2-Ketoisocaproic acid

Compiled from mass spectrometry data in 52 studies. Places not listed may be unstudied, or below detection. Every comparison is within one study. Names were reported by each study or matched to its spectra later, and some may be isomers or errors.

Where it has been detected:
- blood plasma (Homo sapiens) [10 studies]
- blood serum (Mus musculus) [6 studies]
- blood serum (Homo sapiens) [5 studies]
- blood plasma (Mus musculus) [3 studies]
- liver (Mus musculus) [3 studies]
- bulb (Allium sativum) [1 study]
- seedling shoots (Arabidopsis thaliana) [1 study]
- inflorescence (Arabidopsis thaliana) [1 study]
- leaf (Arabidopsis thaliana) [1 study]
- root (Arabidopsis thaliana) [1 study]
- cultured cells (Auxenochlorella protothecoides) [1 study]
- blood plasma (Bos taurus) [1 study]
- uterine fluid (Bos taurus) [1 study]
- duodenum (Canis lupus familiaris) [1 study]
- ileum (Canis lupus familiaris) [1 study]
- colon (Canis lupus familiaris) [1 study]
- rectum (Canis lupus familiaris) [1 study]
- whole body (Drosophila melanogaster) [1 study]
- head (Drosophila melanogaster) [1 study]
- cultured cells (Escherichia coli) [1 study]
- feces (Felis catus) [1 study]
- fruit (Fragaria x ananassa) [1 study]
- MDA-MB-468 cells (Homo sapiens) [1 study]
- cerebrospinal fluid (Homo sapiens) [1 study]
- liver (Homo sapiens) [1 study]
- feces (Homo sapiens) [1 study]
- hPSC-derived Schwann cells (Homo sapiens) [1 study]
- HEK293 cells (Homo sapiens) [1 study]
- leaf (Lactuca sativa) [1 study]
- fruit (Malus domestica) [1 study]
- blood plasma (Mirounga angustirostris) [1 study]
- bone marrow-derived macrophages (Mus musculus) [1 study]
- feces (Mus musculus) [1 study]
- cecal contents (Mus musculus with Clostridium sporogenes) [1 study]
- feces (Mus musculus with Clostridium sporogenes) [1 study]
- urine (Mus musculus) [1 study]
- hippocampus (Mus musculus) [1 study]
- cortex (Mus musculus) [1 study]
- dorsal vagal complex (Mus musculus) [1 study]
- leaf (Ocimum basilicum) [1 study]
- duodenum (Rattus norvegicus) [1 study]
- ileum (Rattus norvegicus) [1 study]
- heart (Rattus norvegicus) [1 study]
- liver (Rattus norvegicus) [1 study]
- blood serum (Rattus norvegicus) [1 study]
- esophageal epithelium (Rattus norvegicus) [1 study]
- fruit (Solanum lycopersicum) [1 study]
- feces (Sus scrofa) [1 study]
- feces (Sus scrofa with Escherichia coli) [1 study]
- wine (Vitis vinifera) [1 study]
- feces (microbial community with Canis lupus familiaris) [1 study]

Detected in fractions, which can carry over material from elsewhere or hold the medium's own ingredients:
- cultured cells, culture medium (Escherichia coli) [1 study]
- skeletal muscle, mitochondrial matrix (Mus musculus) [1 study]
- skeletal muscle, extramitochondrial buffer (Mus musculus) [1 study]
- skeletal muscle, mitochondria (Mus musculus) [1 study]
- C2C12 myotubes, culture medium (Mus musculus) [1 study]

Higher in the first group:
- 16 h fast vs fed, wild type [serum of 15-month-old male mice]: 1.7× (n=6)
- 6 weeks of flaxseed diet vs before intervention [stool of postmenopausal women]: 1.8× (n=74)
- 20 min vs 0 min of incubation with 2.4 µM palmitic acid [mitochondria isolated from skeletal muscle of female C57BL/6J mice, incubated in vitro with substrates]: 2× (n=5)
- 20 min vs 0 min of incubation with 9.6 µM palmitic acid [mitochondria isolated from skeletal muscle of female C57BL/6J mice, incubated in vitro with substrates]: 1.7× (n=5)

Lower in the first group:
- chronic Toxoplasma gondii infection (7 weeks) vs uninfected [serum of adult male C57BL/6 mice]: 2.2× (n=8)
- clindamycin with synbiotic (end of 21-day treatment) vs baseline [feces of healthy adult domestic shorthair research cats]: 3× (n=7)
- cows that later developed metritis vs cows that did not, at calving [uterine fluid of Holstein dairy cows]: 1.6× (n=52)